## Candida albicans ATP synthase subunit beta (ATP2)

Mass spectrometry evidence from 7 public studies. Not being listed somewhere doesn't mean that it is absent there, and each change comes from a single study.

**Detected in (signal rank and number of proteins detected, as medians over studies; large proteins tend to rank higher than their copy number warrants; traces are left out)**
* cultured cells; no. 41 of 3400 (4 studies, 17 to 100)
* bone marrow-derived macrophages (Mus musculus with Candida albicans); no. 76 of 9300 (1 study)

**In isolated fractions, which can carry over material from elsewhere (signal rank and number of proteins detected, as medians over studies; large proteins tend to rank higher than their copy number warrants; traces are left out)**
* cultured cells, mitochondria; no. 2 of 2000 (1 study)
* biofilm, extracellular vesicles; no. 63 of 400 (1 study)

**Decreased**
* 15 min copper stress vs before copper, wild type, in Candida albicans cells: 1.5x (n=3)